## LPG 18:3

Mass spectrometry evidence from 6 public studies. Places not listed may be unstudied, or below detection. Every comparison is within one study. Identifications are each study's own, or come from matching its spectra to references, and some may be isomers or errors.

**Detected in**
- leaf (Arabidopsis thaliana) — 1 study
- root (Arabidopsis thaliana) — 1 study
- skeletal muscle (Danio rerio) — 1 study
- intestinal lumen (Homo sapiens) — 1 study
- stool (Homo sapiens) — 1 study
- feces (Homo sapiens) — 1 study
- cultured cells (Mycoplasma mycoides) — 1 study

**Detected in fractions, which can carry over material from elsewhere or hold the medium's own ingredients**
- corpus luteum, lipid droplets (Bos taurus) — 1 study

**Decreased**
- colorectal cancer vs healthy controls — human feces — 1.9-fold (n=30)